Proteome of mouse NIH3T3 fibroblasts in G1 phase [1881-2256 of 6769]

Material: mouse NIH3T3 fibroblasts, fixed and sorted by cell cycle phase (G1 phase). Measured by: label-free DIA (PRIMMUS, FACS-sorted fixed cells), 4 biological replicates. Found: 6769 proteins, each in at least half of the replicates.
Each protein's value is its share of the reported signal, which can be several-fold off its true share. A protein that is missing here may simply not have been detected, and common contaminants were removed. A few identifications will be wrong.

symbol	accession	description	share (ppm)
Ugt1a6	Q64435	UDP-glucuronosyltransferase 1A6	64
Ddx50	Q99MJ9	ATP-dependent RNA helicase DDX50	64
Nae1	Q8VBW6	NEDD8-activating enzyme E1 regulatory subunit	64
Thop1	Q8C1A5	Thimet oligopeptidase	64
Ero1a	Q8R180	ERO1-like protein alpha	64
Ddx56	Q9D0R4	Probable ATP-dependent RNA helicase DDX56	64
Efl1	Q8C0D5	Elongation factor-like GTPase 1	64
Dhrs1	Q99L04	Dehydrogenase/reductase SDR family member 1	64
Prpf4	Q9DAW6	U4/U6 small nuclear ribonucleoprotein Prp4	64
Rcor1	Q8CFE3	REST corepressor 1	64
Mrpl28	Q9D1B9	Large ribosomal subunit protein bL28m	64
Ap3d1	O54774	AP-3 complex subunit delta-1	64
Smad2	Q62432	Mothers against decapentaplegic homolog 2	64
Marf1	Q8BJ34	Meiosis regulator and mRNA stability factor 1	64
Nr2f2	P43135	COUP transcription factor 2	64
Chaf1b	Q9D0N7	Chromatin assembly factor 1 subunit B	64
Mrpl50	Q8VDT9	Large ribosomal subunit protein mL50	63
Arl3	Q9WUL7	ADP-ribosylation factor-like protein 3	63
Mbd3	Q9Z2D8	Methyl-CpG-binding domain protein 3	63
Plxnb2	B2RXS4	Plexin-B2	63
Adh7	Q64437	All-trans-retinol dehydrogenase [NAD(+)] ADH7	63
Atad1	Q9D5T0	Outer mitochondrial transmembrane helix translocase	63
Mrps22	Q9CXW2	Small ribosomal subunit protein mS22	63
Tial1	P70318	Nucleolysin TIAR	63
Dcun1d5	Q9CXV9	DCN1-like protein 5	63
Mtch1	Q791T5	Mitochondrial carrier homolog 1	63
Nup107	Q8BH74	Nuclear pore complex protein Nup107	63
Rab3gap2	Q8BMG7	Rab3 GTPase-activating protein non-catalytic subunit	63
Rbm12	Q8R4X3	RNA-binding protein 12	63
Cip2a	Q8BWY9	Protein CIP2A	63
Vti1b	O88384	Vesicle transport through interaction with t-SNAREs homolog 1B	63
Ebna1bp2	Q9D903	Probable rRNA-processing protein EBP2	63
Rbm42	Q91V81	RNA-binding protein 42	63
Sap30bp	Q02614	SAP30-binding protein	63
Zc3h15	Q3TIV5	Zinc finger CCCH domain-containing protein 15	63
Vta1	Q9CR26	Vacuolar protein sorting-associated protein VTA1 homolog	63
Papss2	O88428	Bifunctional 3'-phosphoadenosine 5'-phosphosulfate synthase 2	63
Mrpl37	Q921S7	Large ribosomal subunit protein mL37	63
Usp7	Q6A4J8	Ubiquitin carboxyl-terminal hydrolase 7	63
C1d	O35473	Nuclear nucleic acid-binding protein C1D	62
Grsf1	Q8C5Q4	G-rich sequence factor 1	62
Tmed8	Q3UHI4	Protein TMED8	62
Srp14	P16254	Signal recognition particle 14 kDa protein	62
Cisd2	Q9CQB5	CDGSH iron-sulfur domain-containing protein 2	62
Csnk1d	Q9DC28	Casein kinase I isoform delta	62
Col12a1	Q60847	Collagen alpha-1(XII) chain	62
Srpk2	O54781	SRSF protein kinase 2	62
Fth1	P09528	Ferritin heavy chain	62
Rprd1b	Q9CSU0	Regulation of nuclear pre-mRNA domain-containing protein 1B	62
Uba3	Q8C878	NEDD8-activating enzyme E1 catalytic subunit	62
Hmox1	P14901	Heme oxygenase 1	62
Poldip3	Q8BG81	Polymerase delta-interacting protein 3	62
Pdcd4	Q61823	Programmed cell death protein 4	62
Cyp20a1	Q8BKE6	Cytochrome P450 20A1	62
Ccar2	Q8VDP4	Cell cycle and apoptosis regulator protein 2	62
Psap	Q61207	Prosaposin	62
Ttc1	Q91Z38	Tetratricopeptide repeat protein 1	62
Kbtbd2	G3X9X1	Kelch repeat and BTB domain-containing protein 2	62
Stx7	O70439	Syntaxin-7	61
Lrrfip1	Q3UZ39	Leucine-rich repeat flightless-interacting protein 1	61
Atp6v1c1	Q9Z1G3	V-type proton ATPase subunit C 1	61
Chlsn	Q9CXL3	Cholesin	61
Rwdd1	Q9CQK7	RWD domain-containing protein 1	61
Man1a2	P39098	Mannosyl-oligosaccharide 1,2-alpha-mannosidase IB	61
Dnaja3	Q99M87	DnaJ homolog subfamily A member 3, mitochondrial	61
RtcA	Q9D7H3	RNA 3'-terminal phosphate cyclase	61
Rfc3	Q8R323	Replication factor C subunit 3	61
Sephs1	Q8BH69	Selenide, water dikinase 1	61
Ptprc	P06800	Receptor-type tyrosine-protein phosphatase C	61
Pds5a	Q6A026	Sister chromatid cohesion protein PDS5 homolog A	61
Pola2	P33611	DNA polymerase alpha subunit B	61
Sh3glb1	Q9JK48	Endophilin-B1	61
Nln	Q91YP2	Neurolysin, mitochondrial	61
Serpinb1a	Q9D154	Leukocyte elastase inhibitor A	61
Ptpn11	P35235	Tyrosine-protein phosphatase non-receptor type 11	61
Smarcc2	Q6PDG5	SWI/SNF complex subunit SMARCC2	61
Apeh	Q8R146	Acylamino-acid-releasing enzyme	61
Stoml2	Q99JB2	Stomatin-like protein 2, mitochondrial	61
Rbm10	Q99KG3	RNA-binding protein 10	61
Zfr	O88532	Zinc finger RNA-binding protein	61
Trim16	Q99PP9	Tripartite motif-containing protein 16	61
Eif2b5	Q8CHW4	Translation initiation factor eIF2B subunit epsilon	61
Adprh	P54923	ADP-ribosylhydrolase ARH1	61
Nup54	Q8BTS4	Nuclear pore complex protein Nup54	61
Plrg1	Q922V4	Pleiotropic regulator 1	61
Ssbp3	Q9D032	Single-stranded DNA-binding protein 3	60
Cdc23	Q8BGZ4	Cell division cycle protein 23 homolog	60
Tmed9	Q99KF1	Transmembrane emp24 domain-containing protein 9	60
Nedd9	O35177	Enhancer of filamentation 1	60
Ric8a	Q3TIR3	Chaperone Ric-8A	60
Nab2	Q61127	NGFI-A-binding protein 2	60
Ndufs3	Q9DCT2	NADH dehydrogenase [ubiquinone] iron-sulfur protein 3, mitochondrial	60
Acadsb	Q9DBL1	Short/branched chain specific acyl-CoA dehydrogenase, mitochondrial	60
Cryz	P47199	Quinone oxidoreductase	60
Ppie	Q9QZH3	Peptidyl-prolyl cis-trans isomerase E	60
Rap2c	Q8BU31	Ras-related protein Rap-2c	60
Mrpl9	Q99N94	Large ribosomal subunit protein bL9m	60
Cth	Q8VCN5	Cystathionine gamma-lyase	60
Papola	Q61183	Poly(A) polymerase alpha	60
Fech	P22315	Ferrochelatase, mitochondrial	60
Lamc1	P02468	Laminin subunit gamma-1	60
Xrcc6	P23475	X-ray repair cross-complementing protein 6	60
Ifi204	P0DOV2	Interferon-activable protein 204	60
Ttc27	Q8CD92	Tetratricopeptide repeat protein 27	60
Acbd3	Q8BMP6	Golgi resident protein GCP60	60
Atp6v1h	Q8BVE3	V-type proton ATPase subunit H	60
Krr1	Q8BGA5	KRR1 small subunit processome component homolog	60
Kntc1	Q8C3Y4	Kinetochore-associated protein 1	60
Hgs	Q99LI8	Hepatocyte growth factor-regulated tyrosine kinase substrate	60
Pak1	O88643	Serine/threonine-protein kinase PAK 1	60
Sestd1	Q80UK0	SEC14 domain and spectrin repeat-containing protein 1	60
Nubp2	Q9R061	Cytosolic Fe-S cluster assembly factor NUBP2	60
Ap1s1	P61967	AP-1 complex subunit sigma-1A	60
Scaf8	Q6DID3	SR-related and CTD-associated factor 8	60
Imp3	Q921Y2	U3 small nucleolar ribonucleoprotein protein IMP3	60
Mapk3	Q63844	Mitogen-activated protein kinase 3	60
Myo9b	Q9QY06	Unconventional myosin-IXb	60
Eef1e1	Q9D1M4	Eukaryotic translation elongation factor 1 epsilon-1	60
Rheb	Q921J2	GTP-binding protein Rheb	59
Slc30a7	Q9JKN1	Zinc transporter 7	59
Tp53bp1	P70399	TP53-binding protein 1	59
Trnt1	Q8K1J6	CCA tRNA nucleotidyltransferase 1, mitochondrial	59
Glyr1	Q922P9	Cytokine-like nuclear factor N-PAC	59
Ist1	Q9CX00	IST1 homolog	59
Tmem126a	Q9D8Y1	Transmembrane protein 126A	59
Sh3pxd2b	A2AAY5	SH3 and PX domain-containing protein 2B	59
Atp5mj	P56379	ATP synthase F(0) complex subunit j, mitochondrial	59
Parp3	Q3ULW8	Protein mono-ADP-ribosyltransferase PARP3	59
Sympk	Q80X82	Symplekin	59
Mpc2	Q9D023	Mitochondrial pyruvate carrier 2	59
Hibadh	Q99L13	3-hydroxyisobutyrate dehydrogenase, mitochondrial	59
Adam10	O35598	Disintegrin and metalloproteinase domain-containing protein 10	59
Brix1	Q9DCA5	Ribosome biogenesis protein BRX1 homolog	59
Asl	Q91YI0	Argininosuccinate lyase	59
Ube2z	Q3UE37	Ubiquitin-conjugating enzyme E2 Z	59
Uchl3	Q9JKB1	Ubiquitin carboxyl-terminal hydrolase isozyme L3	59
Arfip1	G5E8V9	Arfaptin-1	59
Src	P05480	Proto-oncogene tyrosine-protein kinase Src	59
Ddx24	Q9ESV0	ATP-dependent RNA helicase DDX24	59
Supt5h	O55201	Transcription elongation factor SPT5	59
Utp6	Q8VCY6	U3 small nucleolar RNA-associated protein 6 homolog	59
Cnot2	Q8C5L3	CCR4-NOT transcription complex subunit 2	59
Nol11	Q8BJW5	Nucleolar protein 11	59
Decr1	Q9CQ62	2,4-dienoyl-CoA reductase [(3E)-enoyl-CoA-producing], mitochondrial	59
Dock5	B2RY04	Dedicator of cytokinesis protein 5	58
Phf2	Q9WTU0	Lysine-specific demethylase PHF2	58
Rab5a	Q9CQD1	Ras-related protein Rab-5A	58
Cpsf7	Q8BTV2	Cleavage and polyadenylation specificity factor subunit 7	58
Rbm22	Q8BHS3	Pre-mRNA-splicing factor RBM22	58
Col4a2	P08122	Collagen alpha-2(IV) chain	58
Mms19	Q9D071	MMS19 nucleotide excision repair protein homolog	58
Fhod1	Q6P9Q4	FH1/FH2 domain-containing protein 1	58
Vps26b	Q8C0E2	Vacuolar protein sorting-associated protein 26B	58
Mrps5	Q99N87	Small ribosomal subunit protein uS5m	58
Atp5f1e	P56382	ATP synthase F(1) complex subunit epsilon, mitochondrial	58
Tuba3a	P05214	Tubulin alpha-3 chain	58
Atp2b1	G5E829	Plasma membrane calcium-transporting ATPase 1	58
Ppfibp1	Q8C8U0	Liprin-beta-1	58
Armc8	Q9DBR3	Armadillo repeat-containing protein 8	58
Hmgb3	O54879	High mobility group protein B3	58
Ccdc9	Q8VC31	Coiled-coil domain-containing protein 9	58
Ik	Q9Z1M8	Protein Red	58
Pbk	Q9JJ78	Lymphokine-activated killer T-cell-originated protein kinase	58
Seh1l	Q8R2U0	Nucleoporin SEH1	58
Ppp2r1b	Q7TNP2	Serine/threonine-protein phosphatase 2A 65 kDa regulatory subunit A beta isoform	58
Dap3	Q9ER88	Small ribosomal subunit protein mS29	58
Igbp1	Q61249	Immunoglobulin-binding protein 1	57
Gga1	Q8R0H9	ADP-ribosylation factor-binding protein GGA1	57
Phldb2	Q8K1N2	Pleckstrin homology-like domain family B member 2	57
Asah1	Q9WV54	Acid ceramidase	57
Txnl4a	P83877	Thioredoxin-like protein 4A	57
Pum1	Q80U78	Pumilio homolog 1	57
Mcu	Q3UMR5	Calcium uniporter protein, mitochondrial	57
Tmem11	Q8BK08	Transmembrane protein 11, mitochondrial	57
Tbcd	Q8BYA0	Tubulin-specific chaperone D	57
Paip2	Q9D6V8	Polyadenylate-binding protein-interacting protein 2	57
Hook3	Q8BUK6	Protein Hook homolog 3	57
Scrib	Q80U72	Protein scribble homolog	57
Pcyt1a	P49586	Choline-phosphate cytidylyltransferase A	57
Elp3	Q9CZX0	Elongator complex protein 3	57
Brk1	Q91VR8	Protein BRICK1	57
Phax	Q9JJT9	Phosphorylated adapter RNA export protein	57
Necap1	Q9CR95	Adaptin ear-binding coat-associated protein 1	57
Cul5	Q9D5V5	Cullin-5	57
Emsy	Q8BMB0	BRCA2-interacting transcriptional repressor EMSY	57
Usp19	Q3UJD6	Ubiquitin carboxyl-terminal hydrolase 19	57
Cyb5r1	Q9DB73	NADH-cytochrome b5 reductase 1	57
Ccdc102a	Q3TMW1	Coiled-coil domain-containing protein 102A	57
Sdf2	Q9DCT5	Stromal cell-derived factor 2	57
Cstb	Q62426	Cystatin-B	57
Rab23	P35288	Ras-related protein Rab-23	57
Sacm1l	Q9EP69	Phosphatidylinositol-3-phosphatase SAC1	57
B2m	P01887	Beta-2-microglobulin	57
Soat1	Q61263	Sterol O-acyltransferase 1	57
Tead1	P30051	Transcriptional enhancer factor TEF-1	56
Scamp3	O35609	Secretory carrier-associated membrane protein 3	56
Eci2	Q9WUR2	Enoyl-CoA delta isomerase 2	56
Mafg	O54790	Transcription factor MafG	56
Rasa3	Q60790	Ras GTPase-activating protein 3	56
Grm1	P97772	Metabotropic glutamate receptor 1	56
Dhx30	Q99PU8	ATP-dependent RNA helicase DHX30	56
Gnl1	P36916	Guanine nucleotide-binding protein-like 1	56
Znf326	O88291	DBIRD complex subunit ZNF326	56
Ass1	P16460	Argininosuccinate synthase	56
Hspg2	Q05793	Basement membrane-specific heparan sulfate proteoglycan core protein	56
Larp4b	Q6A0A2	La-related protein 4B	56
Ptpn23	Q6PB44	Tyrosine-protein phosphatase non-receptor type 23	56
Dhrs9	Q58NB6	Dehydrogenase/reductase SDR family member 9	56
Aarsd1	Q3THG9	Alanyl-tRNA editing protein Aarsd1	56
Pum2	Q80U58	Pumilio homolog 2	56
Hypk	Q9CR41	Huntingtin-interacting protein K	56
Psmg1	Q9JK23	Proteasome assembly chaperone 1	56
Kank2	Q8BX02	KN motif and ankyrin repeat domain-containing protein 2	56
Pak1ip1	Q9DCE5	p21-activated protein kinase-interacting protein 1	56
Tns1	E9Q0S6	Tensin-1	56
Tbca	P48428	Tubulin-specific chaperone A	56
Cdk9	Q99J95	Cyclin-dependent kinase 9	56
Smndc1	Q8BGT7	Survival of motor neuron-related-splicing factor 30	56
Slc12a7	Q9WVL3	Solute carrier family 12 member 7	56
Chp1	P61022	Calcineurin B homologous protein 1	56
Cdc16	Q8R349	Cell division cycle protein 16 homolog	56
Idh3g	P70404	Isocitrate dehydrogenase [NAD] subunit gamma 1, mitochondrial	56
Mrpl21	Q9D1N9	Large ribosomal subunit protein bL21m	56
Kdm2a	P59997	Lysine-specific demethylase 2A	56
Rhot1	Q8BG51	Mitochondrial Rho GTPase 1	56
Diaph1	O08808	Protein diaphanous homolog 1	56
Dpm1	O70152	Dolichol-phosphate mannosyltransferase subunit 1	56
Mcrip1	Q3UGS4	Mapk-regulated corepressor-interacting protein 1	56
Pdhx	Q8BKZ9	Pyruvate dehydrogenase protein X component, mitochondrial	55
Rab35	Q6PHN9	Ras-related protein Rab-35	55
Kdm5b	Q80Y84	Lysine-specific demethylase 5B	55
Meaf6	Q2VPQ9	Chromatin modification-related protein MEAF6	55
Cstf1	Q99LC2	Cleavage stimulation factor subunit 1	55
Sorbs3	Q9R1Z8	Vinexin	55
Prkaa1	Q5EG47	5'-AMP-activated protein kinase catalytic subunit alpha-1	55
Mrps26	Q80ZS3	Small ribosomal subunit protein mS26	55
Ctdspl2	Q8BG15	CTD small phosphatase-like protein 2	55
Ptgis	O35074	Prostacyclin synthase	55
Cox7a2l	Q61387	Cytochrome c oxidase subunit 7A2-like, mitochondrial	55
Gnaq	P21279	Guanine nucleotide-binding protein G(q) subunit alpha	55
Mdc1	Q5PSV9	Mediator of DNA damage checkpoint protein 1	55
Ccdc47	Q9D024	PAT complex subunit CCDC47	55
Fnta	Q61239	Protein farnesyltransferase/geranylgeranyltransferase type-1 subunit alpha	55
Akap8	Q9DBR0	A-kinase anchor protein 8	55
Chrac1	Q9JKP8	Chromatin accessibility complex protein 1	55
Ndufa13	Q9ERS2	NADH dehydrogenase [ubiquinone] 1 alpha subcomplex subunit 13	55
Thoc1	Q8R3N6	THO complex subunit 1	55
Mrps28	Q9CY16	Small ribosomal subunit protein bS1m	55
Nudcd3	Q8R1N4	NudC domain-containing protein 3	55
Dpp9	Q8BVG4	Dipeptidyl peptidase 9	55
Lnpk	Q7TQ95	Endoplasmic reticulum junction formation protein lunapark	55
Ptk2b	Q9QVP9	Protein-tyrosine kinase 2-beta	55
Ddx54	Q8K4L0	ATP-dependent RNA helicase DDX54	54
Las1l	A2BE28	Ribosomal biogenesis protein LAS1L	54
Apoo	Q9DCZ4	MICOS complex subunit Mic26	54
Snx18	Q91ZR2	Sorting nexin-18	54
Timm44	O35857	Mitochondrial import inner membrane translocase subunit TIM44	54
Mki67	E9PVX6	Proliferation marker protein Ki-67	54
Rin1	Q921Q7	Ras and Rab interactor 1	54
Copz2	Q9JHH9	Coatomer subunit zeta-2	54
Syne2	Q6ZWQ0	Nesprin-2	54
Erlin1	Q91X78	Erlin-1	54
Ripk3	Q9QZL0	Receptor-interacting serine/threonine-protein kinase 3	54
Rnpep	Q8VCT3	Aminopeptidase B	54
Max	P28574	Protein max	54
Slc16a1	P53986	Monocarboxylate transporter 1	54
Adpgk	Q8VDL4	ADP-dependent glucokinase	54
Tbck	Q8BM85	TBC domain-containing protein kinase-like protein	54
Fbxo22	Q78JE5	F-box only protein 22	54
Triobp	Q99KW3	TRIO and F-actin-binding protein	54
Crkl	P47941	Crk-like protein	54
Myl9	Q9CQ19	Myosin regulatory light polypeptide 9	54
Yme1l1	O88967	ATP-dependent zinc metalloprotease YME1L1	54
Sord	Q64442	Sorbitol dehydrogenase	54
Thoc3	Q8VE80	THO complex subunit 3	54
Srpk1	O70551	SRSF protein kinase 1	54
Pom121	Q8K3Z9	Nuclear envelope pore membrane protein POM 121	54
Agk	Q9ESW4	Acylglycerol kinase, mitochondrial	54
Wdr5	P61965	WD repeat-containing protein 5	54
Fam114a1	Q9D281	Protein Noxp20	54
Ado	Q6PDY2	2-aminoethanethiol dioxygenase	54
Mrps6	P58064	Small ribosomal subunit protein bS6m	54
Senp3	Q9EP97	Sentrin-specific protease 3	54
Smap	Q9R0P4	Small acidic protein	54
Msto1	Q2YDW2	Protein misato homolog 1	54
Cript	O70333	Cysteine-rich PDZ-binding protein	54
Sik3	Q6P4S6	Serine/threonine-protein kinase SIK3	54
Ier3ip1	Q9CR20	Immediate early response 3-interacting protein 1	54
Galnt7	Q80VA0	N-acetylgalactosaminyltransferase 7	53
Mphosph10	Q810V0	U3 small nucleolar ribonucleoprotein protein MPP10	53
Gtf2f2	Q8R0A0	General transcription factor IIF subunit 2	53
Fxr2	Q9WVR4	RNA-binding protein FXR2	53
Mrpl22	Q8BU88	Large ribosomal subunit protein uL22m	53
Exoc4	O35382	Exocyst complex component 4	53
Lancl1	O89112	Glutathione S-transferase LANCL1	53
Uba5	Q8VE47	Ubiquitin-like modifier-activating enzyme 5	53
Sptlc2	P97363	Serine palmitoyltransferase 2	53
Mta3	Q924K8	Metastasis-associated protein MTA3	53
Mrpl17	Q9D8P4	Large ribosomal subunit protein bL17m	53
Znf346	Q9R0B7	Zinc finger protein 346	53
Arfgap1	Q9EPJ9	ADP-ribosylation factor GTPase-activating protein 1	53
Msl1	Q6PDM1	Male-specific lethal 1 homolog	53
Acot13	Q9CQR4	Acyl-coenzyme A thioesterase 13	53
Gpx8	Q9D7B7	Probable glutathione peroxidase 8	53
Dock1	Q8BUR4	Dedicator of cytokinesis protein 1	53
Bud31	Q6PGH1	Protein BUD31 homolog	53
Sec24a	Q3U2P1	Protein transport protein Sec24A	53
Anapc1	P53995	Anaphase-promoting complex subunit 1	53
Mrpl41	Q9CQN7	Large ribosomal subunit protein mL41	53
Mug1	P28665	Murinoglobulin-1	53
Rrp15	Q9CYX7	RRP15-like protein	53
Emc1	Q8C7X2	ER membrane protein complex subunit 1	53
Polr2c	P97760	DNA-directed RNA polymerase II subunit RPB3	53
Nsa2	Q9CR47	Ribosome biogenesis protein NSA2 homolog	53
Hgh1	Q8C3I8	Protein HGH1 homolog	53
Gtf2b	P62915	Transcription initiation factor IIB	53
Strip1	Q8C079	Striatin-interacting protein 1	53
Polr1b	P70700	DNA-directed RNA polymerase I subunit RPA2	53
Idi1	P58044	Isopentenyl-diphosphate Delta-isomerase 1	53
Slx9	P58468	Ribosome biogenesis protein SLX9 homolog	53
Ddx47	Q9CWX9	Probable ATP-dependent RNA helicase DDX47	53
Ndufv2	Q9D6J6	NADH dehydrogenase [ubiquinone] flavoprotein 2, mitochondrial	53
Ppm1f	Q8CGA0	Protein phosphatase 1F	53
Fnbp1l	Q8K012	Formin-binding protein 1-like	53
Rnf2	Q9CQJ4	E3 ubiquitin-protein ligase RING2	53
Usp4	P35123	Ubiquitin carboxyl-terminal hydrolase 4	53
Dlk1	Q09163	Protein delta homolog 1	53
Map4k4	P97820	Mitogen-activated protein kinase kinase kinase kinase 4	53
Ncbp2	Q9CQ49	Nuclear cap-binding protein subunit 2	52
Phldb1	Q6PDH0	Pleckstrin homology-like domain family B member 1	52
Rabggtb	P53612	Geranylgeranyl transferase type-2 subunit beta	52
Prepl	Q8C167	Prolyl endopeptidase-like	52
Nop14	Q8R3N1	Nucleolar protein 14	52
Ddx20	Q9JJY4	Probable ATP-dependent RNA helicase DDX20	52
Abcg2	Q7TMS5	Broad substrate specificity ATP-binding cassette transporter ABCG2	52
Fam114a2	Q8VE88	Protein FAM114A2	52
Gnai3	Q9DC51	Guanine nucleotide-binding protein G(i) subunit alpha-3	52
Pelp1	Q9DBD5	Proline-, glutamic acid- and leucine-rich protein 1	52
Ebp	P70245	3-beta-hydroxysteroid-Delta(8),Delta(7)-isomerase	52
Exoc3	Q6KAR6	Exocyst complex component 3	52
Slc25a10	Q9QZD8	Mitochondrial dicarboxylate carrier	52
Pex14	Q9R0A0	Peroxisomal membrane protein PEX14	52
Lamb2	Q61292	Laminin subunit beta-2	52
Nub1	P54729	NEDD8 ultimate buster 1	52
Nol10	Q5RJG1	Nucleolar protein 10	52
Chmp1a	Q921W0	Charged multivesicular body protein 1a	52
Arih1	Q9Z1K5	E3 ubiquitin-protein ligase ARIH1	52
Aatf	Q9JKX4	Protein AATF	52
Pcdhb14	Q6PB90	Protocadherin beta-14	52
Apbb1ip	Q8R5A3	Amyloid beta A4 precursor protein-binding family B member 1-interacting protein	52
Hspa13	Q8BM72	Heat shock 70 kDa protein 13	52
Rabggta	Q9JHK4	Geranylgeranyl transferase type-2 subunit alpha	52
Stag1	Q9D3E6	Cohesin subunit SA-1	52
Sqor	Q9R112	Sulfide:quinone oxidoreductase, mitochondrial	52
Exosc8	Q9D753	Exosome complex component RRP43	52
Ikbkb	O88351	Inhibitor of nuclear factor kappa-B kinase subunit beta	52
Adnp	Q9Z103	Activity-dependent neuroprotector homeobox protein	52
Kpna1	Q60960	Importin subunit alpha-5	52
Nt5c3b	Q3UFY7	7-methylguanosine phosphate-specific 5'-nucleotidase	52
Bicd2	Q921C5	Protein bicaudal D homolog 2	52
Zc3hc1	Q80YV2	Zinc finger C3HC-type protein 1	52
Poglut1	Q8BYB9	Protein O-glucosyltransferase 1	51
Usp10	P52479	Ubiquitin carboxyl-terminal hydrolase 10	51
Snf8	Q9CZ28	Vacuolar-sorting protein SNF8	51
Dut	Q9CQ43	Deoxyuridine 5'-triphosphate nucleotidohydrolase	51
Vps37c	Q8R105	Vacuolar protein sorting-associated protein 37C	51
Clptm1	Q8VBZ3	Putative lipid scramblase CLPTM1	51
Dph2	Q9CR25	2-(3-amino-3-carboxypropyl)histidine synthase subunit 2	51
Mob2	Q8VI63	MOB kinase activator 2	51
P3h3	Q8CG70	Prolyl 3-hydroxylase 3	51
Mrpl13	Q9D1P0	Large ribosomal subunit protein uL13m	51
Csnk2a2	O54833	Casein kinase II subunit alpha'	51
Slc25a33	Q3TZX3	Solute carrier family 25 member 33	51
Mri1	Q9CQT1	Methylthioribose-1-phosphate isomerase	51
Naa35	Q6PHQ8	N-alpha-acetyltransferase 35, NatC auxiliary subunit	51
Glrx	Q9QUH0	Glutaredoxin-1	51